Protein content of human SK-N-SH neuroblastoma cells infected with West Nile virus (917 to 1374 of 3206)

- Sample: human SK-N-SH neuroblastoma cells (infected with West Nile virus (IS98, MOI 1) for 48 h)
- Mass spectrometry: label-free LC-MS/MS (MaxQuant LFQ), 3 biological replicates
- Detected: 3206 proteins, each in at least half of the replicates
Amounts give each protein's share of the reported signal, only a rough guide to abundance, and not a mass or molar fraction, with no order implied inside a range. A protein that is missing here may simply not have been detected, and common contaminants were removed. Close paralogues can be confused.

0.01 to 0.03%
ABCF1 [Q8NE71]; ABHD10 [Q9NUJ1]; ACOT9 [Q9Y305]; ACTL6A [O96019]; ADRM1 [Q16186]; AGK [Q53H12]; AGPS [O00116]; AIMP2 [Q13155]; AIP [O00170]; AK1 [P00568]; AK3 [Q9UIJ7]; AKR1A1 [P14550]; ANXA11 [P50995].
ANXA4 [P09525]; API5 [Q9BZZ5]; APRT [P07741]; ARF4 [P18085]; ARHGDIB [P52566]; ARL8B [Q9NVJ2]; ARPC1A [Q92747]; ARPC5 [O15511]; ATP5MG [O75964]; ATP5PB [P24539]; ATXN2L [Q8WWM7]; B2M [P61769]; BAG2 [O95816].
BCAS2 [O75934]; BLVRA [P53004]; BOP1 [Q14137]; BPNT1 [O95861]; BRIX1 [Q8TDN6]; CAMK2D [Q13557]; CAPN1 [P07384]; CBS [P35520]; CCAR1 [Q8IX12]; CCDC47 [Q96A33]; CDC5L [Q99459]; CDK5 [Q00535]; CDV3 [Q9UKY7].
CELF1 [Q92879]; CFL2 [Q9Y281]; CHGA [P10645]; CHORDC1 [Q9UHD1]; CNDP2 [Q96KP4]; COL3A1 [P02461]; COLGALT1 [Q8NBJ5]; COPS5 [Q92905]; COPS6 [Q7L5N1]; COX4I1 [P13073]; CPNE1 [Q99829]; CPOX [P36551]; CPSF6 [Q16630].
CSTF2 [P33240]; CTBP2 [P56545]; CTHRC1 [Q96CG8]; CUTA [O60888]; CYC1 [P08574]; DDX23 [Q9BUQ8]; DDX42 [Q86XP3]; DIABLO [Q9NR28]; DNAJC8 [O75937]; DNM1 [Q05193]; DPM1 [O60762]; DPP3 [Q9NY33]; DPYSL4 [O14531].
EDC4 [Q6P2E9]; EEF1A2 [Q05639]; EHD1 [Q9H4M9]; EIF3H [O15372]; EIF3K [Q9UBQ5]; EIF3M [Q7L2H7]; EIF4E [P06730]; EIF4G2 [P78344]; EIF5 [P55010]; EIF5B [O60841]; EMD [P50402]; ENG [P17813]; EWSR1 [Q01844].
FERMT2 [Q96AC1]; FKBP2 [P26885]; FKBP3 [Q00688]; FLOT2 [Q14254]; FTSJ3 [Q8IY81]; GAR1 [Q9NY12]; GBA1 [P04062]; GFM1 [Q96RP9]; GLB1 [P16278]; GLRX3 [O76003]; GNAI3 [P08754]; GNG12 [Q9UBI6]; GNPDA1 [P46926].
GOT1 [P17174]; GPD2 [P43304]; GRHPR [Q9UBQ7]; GRSF1 [Q12849]; GSR [P00390]; GTPBP4 [Q9BZE4]; HDGFL2 [Q7Z4V5]; HGS [O14964]; HIBADH [P31937]; HINT2 [Q9BX68]; HLA-A [P04439]; HMGB3 [O15347]; HMGN2 [P05204].
HNRNPLL [Q8WVV9]; HUWE1 [Q7Z6Z7]; IDH3A [P50213]; IDH3B [O43837]; IFI16 [Q16666]; IGF2BP2 [Q9Y6M1]; IPO4 [Q8TEX9]; ISOC1 [Q96CN7]; ITGA6 [P23229]; ITGB5 [P18084]; ITPA [Q9BY32]; KPNA6 [O60684]; LAMC1 [P11047].
LAMP1 [P11279]; LAMTOR1 [Q6IAA8]; LGALS3BP [Q08380]; LPP [Q93052]; LRPAP1 [P30533]; LRRFIP1 [Q32MZ4]; LSM2 [Q9Y333]; LUC7L [Q9NQ29]; LYPLA2 [O95372]; MAGED2 [Q9UNF1]; MBNL1 [Q9NR56]; MCCC2 [Q9HCC0]; METAP1 [P53582].
METAP2 [P50579]; MRE11 [P49959]; MRPL15 [Q9P015]; MRTO4 [Q9UKD2]; MSH2 [P43246]; MSH6 [P52701]; MTX2 [O75431]; MYEF2 [Q9P2K5]; MYG1 [Q9HB07]; MYH14 [Q7Z406]; MYL1/MYL3 [P05976]; MYO1D [O94832]; NAA15 [Q9BXJ9].
NANS [Q9NR45]; NAXE [Q8NCW5]; NDUFA8 [P51970]; NDUFB10 [O96000]; NDUFS2 [O75306]; NDUFV1 [P49821]; NEDD8 [Q15843]; NIPSNAP2 [O75323]; NOC2L [Q9Y3T9]; NOP2 [P46087]; NPLOC4 [Q8TAT6]; NSFL1C [Q9UNZ2]; NUCB1 [Q02818].
NUDT5 [Q9UKK9]; NUP133 [Q8WUM0]; NUP214 [P35658]; NUP98 [P52948]; OPA1 [O60313]; OXCT1 [P55809]; P3H3 [Q8IVL6]; P4HA2 [O15460]; PABPN1/BCL2L2 [Q86U42]; PAPSS1 [O43252]; PCMT1 [P22061]; PCNP [Q8WW12]; PCOLCE [Q15113].
PCYOX1 [Q9UHG3]; PDCD5 [O14737]; PDLIM1 [O00151]; PDLIM5 [Q96HC4]; PFDN5 [Q99471]; PFDN6 [O15212]; PLRG1 [O43660]; PMVK [Q15126]; POGLUT3 [Q7Z4H8]; PPP1CB [P62140]; PPP5C [P53041]; PREP [P48147]; PRKAR2A [P13861].
PRMT5 [O14744]; PRPF4 [O43172]; PRPF40A [O75400]; PRPS1 [P60891]; PSIP1 [O75475]; PSMB6 [P28072]; PSMB7 [Q99436]; PSMD14 [O00487]; PSMD5 [Q16401]; PSMD8 [P48556]; PSME3 [P61289]; PSPC1 [Q8WXF1]; PTRH2 [Q9Y3E5].
PYGB [P11216]; RAB10 [P61026]; RAB1B [Q9H0U4]; RAB3GAP2 [Q9H2M9]; RAE1 [P78406]; RALA [P11233]; RBM25 [P49756]; RBM4B [Q9BQ04]; RPL37 [P61927]; RPRD1B [Q9NQG5]; RRP12 [Q5JTH9]; SAP18 [O00422]; SARS1 [P49591].
SDHB [P21912]; SEC23IP [Q9Y6Y8]; SEC24C [P53992]; SF3B5 [Q9BWJ5]; SKIC8 [Q9GZS3]; SLC25A1 [P53007]; SMARCE1 [Q969G3]; SMC1A [Q14683]; SMS [P52788]; SNRPC [P09234]; SNRPF [P62306]; SNRPG/SNRPGP15 [P62308]; SNX1 [Q13596].
SNX6 [Q9UNH7]; SOD2 [P04179]; SON [P18583]; SRI [P30626]; SRP68 [Q9UHB9]; SRPRA [P08240]; SSBP1 [Q04837]; STAU1 [O95793]; STUB1 [Q9UNE7]; SUCLA2 [Q9P2R7]; SUCLG1 [P53597]; SUCLG2 [Q96I99]; SUMF2 [Q8NBJ7].
SUPT5H [O00267]; TAF15 [Q92804]; TBL3 [Q12788]; TCERG1 [O14776]; TFAM [Q00059]; TMED7/TICAM2 [Q9Y3B3]; TMEM214 [Q6NUQ4]; TMOD3 [Q9NYL9]; TOP2B [Q02880]; TOR1AIP2 [Q8NFQ8]; TRA2A [Q13595]; TRMT10C [Q7L0Y3]; TSFM [P43897].
TSN [Q15631]; TWF2 [Q6IBS0]; TXNDC17 [Q9BRA2]; TXNRD1 [Q16881]; UBA6 [A0AVT1]; UBE2I [P63279]; UBE2M [P61081]; UBQLN1 [Q9UMX0]; UCHL5 [Q9Y5K5]; UQCRB [P14927]; UQCRFS1/UQCRFS1P1 [P47985]; UQCRH [P07919]; USP7 [Q93009].
VAPA [Q9P0L0]; VAPB [O95292]; WDR12 [Q9GZL7]; WDR18 [Q9BV38]; WDR43 [Q15061]; WDR82 [Q6UXN9]; XRN2 [Q9H0D6]; YTHDF3 [Q7Z739]; ZNF326 [Q5BKZ1].

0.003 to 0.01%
ACBD3 [Q9H3P7]; ACOX1 [Q15067]; ACP1 [P24666]; ADD1 [P35611]; ADK [P55263]; ADNP [Q9H2P0]; ALDH1B1 [P30837]; ALDH6A1 [Q02252]; ALDOC [P09972]; AP3B1 [O00203]; APEH [P13798]; ARL3 [P36405]; ATP13A1 [Q9HD20]; ATP1B1 [P05026]; BAG6 [P46379]; BAZ1B [Q9UIG0]; BZW1 [Q7L1Q6]; CAT [P04040]; CAVIN3 [Q969G5]; CHERP [Q8IWX8]; CHTOP [Q9Y3Y2]; CKAP5 [Q14008]; CMPK1 [P30085]; CNPY3 [Q9BT09]; COL1A2 [P08123]; COPS3 [Q9UNS2]; COPZ1 [P61923]; CPSF7 [Q8N684]; CRKL [P46109]; CRYBG1 [Q9Y4K1].
CSTF1 [Q05048]; CTBP1 [Q13363]; CTSA [P10619]; CYB5A [P00167]; CYB5B [O43169]; CYFIP1 [Q7L576]; DCPS [Q96C86]; DCTN3 [O75935]; DCXR [Q7Z4W1]; DDX27 [Q96GQ7]; DDX39A [O00148]; DNAJB1 [P25685]; DYNC1LI2 [O43237]; EEA1 [Q15075]; EHD2 [Q9NZN4]; EIF1 [P41567]; EIF1AX/EIF1AY [P47813]; EIF2AK2 [P19525]; EIF3J [O75822]; EMILIN1 [Q9Y6C2]; ENO3 [P13929]; EPHX1 [P07099]; ESYT2 [A0FGR8]; FAF2 [Q96CS3]; FAHD1 [Q6P587]; FARSA [Q9Y285]; FDPS [P14324]; FIS1 [Q9Y3D6]; FLII [Q13045]; FN1 [P02751].
FXR2 [P51116]; GAA [P10253]; GNAI1 [P63096]; GNAQ [P50148]; GOT1L1 [Q8NHS2]; GPS1 [Q13098]; GSS [P48637]; GTF2F2 [P13984]; HIBCH [Q6NVY1]; HPCAL1 [P37235]; HPRT1 [P00492]; HSDL2 [Q6YN16]; HTATSF1 [O43719]; IDI1 [Q13907]; IFIT3 [O14879]; IGF2R [P11717]; IVD [P26440]; KCTD12 [Q96CX2]; KPNA3 [O00505]; LAMTOR3 [Q9UHA4]; LARP1 [Q6PKG0]; LGALS3 [P17931]; MAK16 [Q9BXY0]; MAP2K2 [P36507]; MAT2B [Q9NZL9]; MESD [Q14696]; MLEC [Q14165]; MOGS [Q13724]; MPRIP [Q6WCQ1]; MPST [P25325].
MRPL3 [P09001]; MRPL37 [Q9BZE1]; MRPL47 [Q9HD33]; MRPL50 [Q8N5N7]; MRPS22 [P82650]; MT-CO2 [P00403]; MTA2 [O94776]; MTHFD1L [Q6UB35]; NAA10 [P41227]; NCAPD3 [P42695]; NCOA5 [Q9HCD5]; NDUFA5 [Q16718]; NEK9 [Q8TD19]; NIT2 [Q9NQR4]; NME4 [O00746]; NMT1 [P30419]; NPC2 [P61916]; NPTN [Q9Y639]; NQO1 [P15559]; NUP50 [Q9UKX7]; NUP54 [Q7Z3B4]; NUP88 [Q99567]; OCIAD1 [Q9NX40]; PFKM [P08237]; PGM3 [O95394]; PLAA [Q9Y263]; PML [P29590]; PNP [P00491]; POFUT1 [Q9H488]; POLDIP2 [Q9Y2S7].
POR [P16435]; PPID [Q08752]; PPM1F [P49593]; PPP1R18 [Q6NYC8]; PPP1R8 [Q12972]; PPP1R9B [Q96SB3]; PPP3CA [Q08209]; PRCP [P42785]; PRRC2C [Q9Y520]; PSAP [P07602]; PSMB4 [P28070]; PTK7 [Q13308]; PXN [P49023]; RAD50 [Q92878]; RANBP3 [Q9H6Z4]; RAVER1 [Q8IY67]; RDX [P35241]; RFTN1 [Q14699]; RHOT2 [Q8IXI1]; RPA2 [P15927]; SART1 [O43290]; SBDS [Q9Y3A5]; SCARB2 [Q14108]; SCFD1 [Q8WVM8]; SCRIB [Q14160]; SEC61B [P60468]; SEH1L [Q96EE3]; SEPTIN10 [Q9P0V9]; SEPTIN6 [Q14141]; SF3B4 [Q15427].
SF3B6 [Q9Y3B4]; SFXN3 [Q9BWM7]; SGTA [O43765]; SH3BGRL [O75368]; SLC1A5 [Q15758]; SLC25A11 [Q02978]; SLC25A24 [Q6NUK1]; SMARCA4/SMARCA2 [P51532]; SMARCC1 [Q92922]; SNX27 [Q96L92]; SNX3 [O60493]; SPCS2 [Q15005]; SRPRB [Q9Y5M8]; SRRM1 [Q8IYB3]; SRSF11 [Q05519]; STT3A [P46977]; SUMO1 [P63165]; SYNPO2 [Q9UMS6]; TACO1 [Q9BSH4]; TFG [Q92734]; TIAL1 [Q01085]; TIMM44 [O43615]; TIPRL [O75663]; TJP1 [Q07157]; TM9SF3 [Q9HD45]; TMED2 [Q15363]; TMX1 [Q9H3N1]; TRMT112 [Q9UI30]; UBR4 [Q5T4S7]; UMPS [P11172].
UTP14A [Q9BVJ6]; VAMP3 [Q15836]; VASP [P50552]; VTA1 [Q9NP79]; WDR5 [P61964]; WDR77 [Q9BQA1]; XPNPEP1 [Q9NQW7]; YKT6 [O15498]; ZC3H18 [Q86VM9].